## TTC8 Isoform of E1C4G5, Uncharacterized protein in Gallus gallus [A0A1L1RZX5]

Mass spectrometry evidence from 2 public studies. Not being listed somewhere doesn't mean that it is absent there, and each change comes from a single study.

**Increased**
- chondrogenic micromass cultures from chicken embryonic limb bud chondroprogenitor cells | day 6 vs day 1 of chondrogenic culture | 1.5x (n=3)

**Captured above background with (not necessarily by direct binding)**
- pull-downs of centriolar satellites from sucrose gradient fractions of chicken DT40 cells expressing PCM1-GFP | anti-GFP pull-down of PCM1-GFP vs IgG control pull-down | quantified only in anti-GFP PCM1 (n=5)
- pull-downs of centriolar satellites from sucrose gradient fractions of chicken STIL knockout DT40 cells expressing PCM1-GFP | anti-GFP pull-down of PCM1-GFP vs IgG control pull-down, in STIL knockout cells | quantified only in anti-GFP PCM1 (n=4)
- pull-downs of centriolar satellites from sucrose gradient fractions of chicken CEP152 knockout DT40 cells expressing PCM1-GFP | anti-GFP pull-down of PCM1-GFP vs IgG control pull-down, in CEP152 knockout cells | quantified only in anti-GFP PCM1 (n=3)